# NADPH-dependent 3-demethoxyubiquinone 3-hydroxylase, mitochondrial (COQ7), Bos taurus

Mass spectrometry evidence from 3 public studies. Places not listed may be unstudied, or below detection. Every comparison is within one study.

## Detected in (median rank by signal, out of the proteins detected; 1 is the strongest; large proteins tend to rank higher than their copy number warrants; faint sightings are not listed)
testis [rank 1200 of 4400 (1 study)]
kidney [rank 3100 of 5200 (1 study)]

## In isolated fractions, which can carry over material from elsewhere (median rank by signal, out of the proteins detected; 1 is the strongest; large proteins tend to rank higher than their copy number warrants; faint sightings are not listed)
heart, mitochondria [rank 250 of 3500 (1 study)]